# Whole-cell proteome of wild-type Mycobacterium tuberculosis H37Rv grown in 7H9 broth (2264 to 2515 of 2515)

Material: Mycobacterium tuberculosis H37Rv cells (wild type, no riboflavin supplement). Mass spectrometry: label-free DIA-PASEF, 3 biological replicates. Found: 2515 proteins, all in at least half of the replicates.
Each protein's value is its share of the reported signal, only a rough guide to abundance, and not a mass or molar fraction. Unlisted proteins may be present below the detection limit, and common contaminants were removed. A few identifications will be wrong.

rank	id	protein name	amount (ppm)
2264	Rv3415c	Uncharacterized protein	37
2265	Rv2886c	Uncharacterized protein Rv2886c	36
2266	Rv1556	Uncharacterized HTH-type transcriptional regulator Rv1556	36
2267	vapC35	Ribonuclease VapC35	36
2268	Rv2619c	Conserved protein	36
2269	Rv1914c	Unknown protein	36
2270	Rv2667	Uncharacterized protein Rv2667	36
2271	Rv1157c	Conserved ala-, pro-rich protein	36
2272	Rv0610c	Uncharacterized protein	36
2273	Rv0877	Uncharacterized protein Rv0877	36
2274	lppK	Putative lipoprotein LppK	36
2275	Rv3707c	DUF4185 domain-containing protein	36
2276	PPE26	PPE family protein PPE26	36
2277	PE31	PE family protein PE31	36
2278	Rv2239c	Uncharacterized protein Rv2239c	35
2279	hycE	Possible formate hydrogenase HycE (FHL)	35
2280	Rv1405c	Uncharacterized protein Rv1405c	35
2281	Rv1907c	DUF4262 domain-containing protein	35
2282	ethR	HTH-type transcriptional regulator EthR	35
2283	Rv0893c	Putative S-adenosyl-L-methionine-dependent methyltransferase Rv0893c	35
2284	atpE	ATP synthase subunit c	35
2285	Rv2256c	DUF3145 domain-containing protein	35
2286	Rv3675	Possible membrane protein	35
2287	Rv2633c	Uncharacterized protein Rv2633c	35
2288	Rv1944c	Conserved protein	35
2289	Rv2038c	Probable sugar-transport ATP-binding protein ABC transporter	35
2290	frdB	Fumarate reductase iron-sulfur subunit	34
2291	ppdK	Probable pyruvate, phosphate dikinase PpdK	34
2292	pepE	Probable dipeptidase PepE	34
2293	pabB	Probable para-aminobenzoate synthase component I PABD	34
2294	chp1	SL1278 acyltransferase Chp1	34
2295	dinB1	DNA polymerase IV 1	34
2296	metXA	Homoserine O-acetyltransferase	34
2297	Rv2573	2-dehydropantoate 2-reductase	34
2298	Rv1125	Conserved hypothetical protein	34
2299	pstA2	Phosphate transport system permease protein PstA 2	34
2300	Rv0264c	Carboxyltransferase domain-containing protein	33
2301	lppO	Putative lipoprotein LppO	33
2302	pth	Peptidyl-tRNA hydrolase	33
2303	panB	3-methyl-2-oxobutanoate hydroxymethyltransferase	33
2304	vapC15	Ribonuclease VapC15	33
2305	Rv1879	Conserved hypothetical protein	33
2306	Rv1318c	Uncharacterized protein Rv1318c	33
2307	Rv2728c	Conserved alanine rich protein	33
2308	raaS	HTH-type transcriptional regulatory protein RaaS	33
2309	Rv1138c	Possible oxidoreductase	32
2310	espJ	ESX-1 secretion-associated protein EspJ	32
2311	plcC	Phospholipase C C	32
2312	bisC	Probable biotin sulfoxide reductase BisC (BDS reductase) (BSO reductase)	32
2313	fadD17	Medium/long-chain-fatty-acid--CoA ligase FadD17	32
2314	Rv3189	Probable NAD(+) phosphorylase Rv3189	32
2315	Rv3188	Probable mycobacterial cidal antitoxin Rv3188	32
2316	Rv0064	UPF0182 protein Rv0064	32
2317	mmpL9	Probable transport protein MmpL9	32
2318	Rv2910c	Uncharacterized protein Rv2910c	32
2319	Rv0197	Possible oxidoreductase	32
2320	folB	Dihydroneopterin aldolase	32
2321	Rv2957	PGL/p-HBAD biosynthesis glycosyltransferase Rv2957	31
2322	chsH1	3-oxo-4,17-pregnadiene-20-carboxyl-CoA hydratase beta subunit	31
2323	Rv0653c	Possible transcriptional regulatory protein (probably TetR-family)	31
2324	Rv2575	Uncharacterized protein Rv2575	31
2325	Rv2240c	Uncharacterized protein Rv2240c	31
2326	mbtI	Salicylate synthase	31
2327	Rv1813c	Uncharacterized protein Rv1813c	31
2328	pptT	4'-phosphopantetheinyl transferase PptT	30
2329	Rv3618	Possible monooxygenase	30
2330	modC	Molybdenum import ATP-binding protein ModC	30
2331	eccA2	ESX-2 secretion system protein EccA2	30
2332	Rv0851c	Probable short-chain type dehydrogenase/reductase	30
2333	Rv0572c	Uncharacterized protein Rv0572c	30
2334	Rv0313	Uncharacterized protein Rv0313	30
2335	tgs3	Probable diacyglycerol O-acyltransferase tgs3	30
2336	mgtE	Possible Mg2+ transport transmembrane protein MgtE	30
2337	Rv3030	Probable S-adenosylmethionine-dependent methyltransferase Rv3030	30
2338	csm4	CRISPR system Cms protein Csm4	30
2339	ephB	Epoxide hydrolase B	30
2340	fadE3	Probable acyl-CoA dehydrogenase FadE3	30
2341	Rv2117	Conserved hypothetical protein	30
2342	Rv0988	Possible conserved exported protein	30
2343	egtB	Hercynine oxygenase	30
2344	moeX	Possible molybdopterin biosynthesis protein MoeX	30
2345	Rv1225c	Haloacid dehalogenase-like hydrolase domain-containing protein 2	30
2346	Rv1444c	Unknown protein	30
2347	gatC	Glutamyl-tRNA(Gln) amidotransferase subunit C	30
2348	Rv1273c	Uncharacterized ABC transporter ATP-binding protein Rv1273c	30
2349	Rv0459	Conserved hypothetical protein	30
2350	Rv2237A	Conserved protein	30
2351	Rv3649	Probable helicase	29
2352	Rv0770	Uncharacterized oxidoreductase Rv0770	29
2353	relE	Toxin RelE	29
2354	Rv2854	Unknown protein	29
2355	Rv1050	Probable oxidoreductase	29
2356	PPE31	PPE family protein PPE31	29
2357	ruvA	Holliday junction branch migration complex subunit RuvA	29
2358	Rv3032A	Conserved protein	29
2359	Rv2036	Conserved hypothetical protein	28
2360	Rv1638A	Phage shock protein A (IM30)	28
2361	Rv1534	Probable transcriptional regulator	28
2362	ugpB	Probable Sn-glycerol-3-phosphate-binding lipoprotein UgpB	28
2363	aglA	Probable alpha-glucosidase AglA (maltase) (glucoinvertase) (glucosidosucrase) (maltase-glucoamylase) (lysosomal alpha-glucosidase) (acid maltase)	28
2364	Rv3060c	Probable transcriptional regulatory protein (probably GntR-family)	28
2365	Rv2336	Hypothetical protein	27
2366	vapC41	Ribonuclease VapC41	27
2367	bioA	Adenosylmethionine-8-amino-7-oxononanoate aminotransferase	27
2368	Rv1816	HTH-type transcriptional regulator Rv1816	27
2369	mycP5	Mycosin-5	27
2370	Rv2525c	Putative peptidoglycan hydrolase Rv2525c	27
2371	Rv0260c	Possible transcriptional regulatory protein	27
2372	Rv2704	Conserved protein	26
2373	tcrA	Transcriptional regulatory protein TcrA	26
2374	Rv1176c	Probable transcriptional regulator Rv1176c	26
2375	mbtA	Salicyl-AMP ligase / salicyl-S-ArCP synthetase	26
2376	kdpE	Transcriptional regulatory protein KdpE	26
2377	Rv2966c	RNA/DNA methyltransferase Rv2966c	26
2378	Rv1765c	HNH nuclease domain-containing protein	26
2379	ipdC	(3aS,4S,5R,7aS)-5-hydroxy-7a-methyl-1-oxo-octahydro-1H-indene-4-carboxyl-CoA dehydrogenase	25
2380	Rv3037c	Uncharacterized S-adenosylmethionine-dependent methyltransferase Rv3037c	25
2381	vapC9	Ribonuclease VapC9	25
2382	Rv3359	Possible oxidoreductase	25
2383	pncB2	Nicotinate phosphoribosyltransferase pncB2	25
2384	Rv2003c	Uncharacterized protein Rv2003c	25
2385	Rv0822c	Conserved protein	25
2386	Rv3712	Possible ligase	25
2387	lysG	HTH-type transcriptional regulator LysG	25
2388	ruvB	Holliday junction branch migration complex subunit RuvB	25
2389	arsC	Probable arsenic-transport integral membrane protein ArsC	25
2390	Rv3378c	Tuberculosinyl adenosine transferase	25
2391	Rv3271c	Probable conserved integral membrane protein	24
2392	Rv2300c	Probable metallo-hydrolase Rv2300c	24
2393	kmtR	HTH-type transcriptional regulator KmtR	24
2394	lprO	Possible lipoprotein LprO	24
2395	Rv0276	Conserved hypothetical protein	23
2396	irtB	Mycobactin import ATP-binding/permease protein IrtB	23
2397	rsmE	Ribosomal RNA small subunit methyltransferase E	23
2398	mec	CysO-cysteine peptidase	23
2399	mbtG	L-lysine N6-monooxygenase MbtG	23
2400	Rv3046c	Conserved protein	23
2401	Rv0756c	Unknown protein	23
2402	mmpL8	Sulfolipid-1 exporter MmpL8	23
2403	Rv3066	Probable transcriptional regulatory protein (probably DeoR-family)	23
2404	Rv3916c	Acetyltransferase	23
2405	Rv2630	Probable protein archease	22
2406	cas10	CRISPR system single-strand-specific deoxyribonuclease Cas10/Csm1 (subtype III-A)	22
2407	Rv2735c	Three-Cys-motif partner protein TcmP	22
2408	Rv2548A	Conserved protein	22
2409	lppR	Probable conserved lipoprotein LppR	22
2410	Rv0674	Conserved hypothetical protein	22
2411	mbtD	Polyketide synthetase MbtD (polyketide synthase)	22
2412	Rv3735	Conserved hypothetical protein	22
2413	Rv0025	Uncharacterized protein Rv0025	22
2414	higA2	Putative antitoxin HigA2	22
2415	mbcA	Mycobacterial cidal antitoxin MbcA	21
2416	Rv3529c	Sulfotransferase	21
2417	Rv0787A	Conserved protein	21
2418	vapC44	Ribonuclease VapC44	21
2419	Rv0744c	Possible transcriptional regulatory protein	21
2420	Rv2650c	Possible PhiRv2 prophage protein	21
2421	Rv3167c	Probable transcriptional regulatory protein (probably TetR-family)	21
2422	hemW	Heme chaperone HemW	21
2423	cyp123	Putative cytochrome P450 123	21
2424	Rv1057	Seven-bladed beta-propeller protein Rv1057	20
2425	Rv3594	Conserved hypothetical protein	20
2426	ansP1	L-asparagine permease 1	20
2427	Rv0837c	Uncharacterized protein	20
2428	Rv2705c	Glutathione S-transferase domain-containing protein	20
2429	Rv1760	Putative diacyglycerol O-acyltransferase Rv1760	20
2430	Rv0010c	Uncharacterized protein Rv0010c	20
2431	Rv1893	Conserved hypothetical protein	20
2432	mce1R	Probable transcriptional regulatory protein Mce1R (probably GntR-family)	20
2433	Rv1465	Possible nitrogen fixation related protein	20
2434	vapC24	Ribonuclease VapC24	20
2435	Rv1728c	ARB-07466-like C-terminal domain-containing protein	19
2436	Rv3690	Probable conserved membrane protein	19
2437	rseA	Anti-sigma-E factor RseA	19
2438	fadE28	Acyl-CoA dehydrogenase FadE28	19
2439	lpqC	Possible esterase lipoprotein LpqC	19
2440	trcS	Sensor histidine kinase TrcS	19
2441	fadE13	Probable acyl-CoA dehydrogenase FadE13	19
2442	lpqU	Probable conserved lipoprotein LpqU	18
2443	fadD35	Probable fatty-acid-CoA ligase FadD35 (fatty-acid-CoA synthetase) (fatty-acid-CoA synthase)	18
2444	PPE52	PPE family protein PPE52	18
2445	mftE	Mycofactocin precursor peptide peptidase	18
2446	yrbE1A	Conserved integral membrane protein YrbE1A	18
2447	sigD	ECF RNA polymerase sigma factor SigD	18
2448	Rv1723	Probable hydrolase	18
2449	Rv1515c	Methyltransferase type 11 domain-containing protein	17
2450	vapC5	Ribonuclease VapC5	17
2451	plsB1	Putative acyltransferase plsB1	17
2452	scpA	Possible segregation and condensation protein ScpA	17
2453	Rv1674c	Probable transcriptional regulatory protein	16
2454	Rv1673c	Transglutaminase-like domain-containing protein	16
2455	Rv2033c	DUF3097 domain-containing protein	16
2456	Rv1453	Possible transcriptional activator protein	16
2457	Rv3231c	Conserved protein	16
2458	Rv0302	Probable transcriptional regulatory protein (probably TetR/AcrR-family)	16
2459	Rv3412	Uncharacterized protein Rv3412	15
2460	Rv3733c	Nudix hydrolase domain-containing protein	15
2461	Rv0274	Conserved protein	15
2462	lprE	Putative lipoprotein LprE	15
2463	Rv2325c	Uncharacterized protein Rv2325c	15
2464	Rv1217c	Multidrug efflux system permease protein Rv1217c	15
2465	Rv0366c	UDP-N-acetylglucosamine kinase	15
2466	vapC32	Ribonuclease VapC32	14
2467	fadD34	Probable fatty-acid-CoA ligase FadD34 (fatty-acid-CoA synthetase) (fatty-acid-CoA synthase)	14
2468	bpoB	Possible peroxidase BpoB (non-haem peroxidase)	14
2469	Rv1817	Possible flavoprotein	14
2470	Rv2275	Cyclo(L-tyrosyl-L-tyrosyl) synthase	14
2471	Rv1724c	Uncharacterized protein	14
2472	nrdF1	Ribonucleoside-diphosphate reductase subunit beta nrdF1	14
2473	Rv3174	Probable short-chain dehydrogenase/reductase	13
2474	Rv1891	Conserved protein	13
2475	Rv1725c	HTH hxlR-type domain-containing protein	13
2476	nei2	Endonuclease 8 2	13
2477	Rv0181c	Putative quercetin 2,3-dioxygenase Rv0181c	13
2478	Rv0569	Uncharacterized protein Rv0569	13
2479	Rv2286c	Uncharacterized protein Rv2286c	13
2480	PE23	Uncharacterized PE family protein PE23	13
2481	argR	Arginine repressor	13
2482	Rv2862c	DUF1707 domain-containing protein	13
2483	Rv1526c	Uncharacterized protein Rv1526c	13
2484	rnhB	Ribonuclease HII	12
2485	desA3	NADPH-dependent stearoyl-CoA 9-desaturase	12
2486	ispF	2-C-methyl-D-erythritol 2,4-cyclodiphosphate synthase	12
2487	lpqP	Possible conserved lipoprotein LpqP	12
2488	fbiD	Phosphoenolpyruvate guanylyltransferase	12
2489	Rv3785	Uncharacterized protein Rv3785	12
2490	Rv1898	UPF0045 protein Rv1898	12
2491	mftC	Mycofactocin maturase MftC	11
2492	sigL	ECF RNA polymerase sigma factor SigL	11
2493	purU	Formyltetrahydrofolate deformylase	11
2494	Rv0108c	Uncharacterized protein	11
2495	Rv0887c	Uncharacterized protein Rv0887c	11
2496	ptkA	Tyrosine-protein kinase PtkA	11
2497	tlyA	16S/23S rRNA (cytidine-2'-O)-methyltransferase TlyA	11
2498	Rv0232	Probable transcriptional regulatory protein (probably TetR/AcrR-family)	10
2499	xerC	Tyrosine recombinase XerC	10
2500	mbtK	Lysine N-acyltransferase MbtK	10
2501	pks8	Probable polyketide synthase Pks8	9.9
2502	Rv1277	Conserved hypothetical protein	9.5
2503	esxD	ESAT-6-like protein EsxD	9.3
2504	cobL	Precorrin-6Y C(5,15)-methyltransferase [decarboxylating]	9
2505	cyp132	Putative cytochrome P450 132	9
2506	tsnR	Possible 23S rRNA methyltransferase TsnR	8.7
2507	Rv3728	Probable conserved two-domain membrane protein	8.6
2508	crtB	Phytoene synthase	7.4
2509	Rv0574c	Probable polyglutamine synthesis accessory protein Rv0574c	7.2
2510	narK2	Probable nitrate/nitrite transporter NarK2	6.2
2511	mymT	Metallothionein	5.1
2512	Rv0441c	Uncharacterized protein Rv0441c	4.6
2513	Rv1230c	Possible membrane protein	4.6
2514	serA2	Possible D-3-phosphoglycerate dehydrogenase SerA2 (phosphoglycerate dehydrogenase) (PGDH)	3.8
2515	Rv3284	Uncharacterized SufE-like protein Rv3284	3.7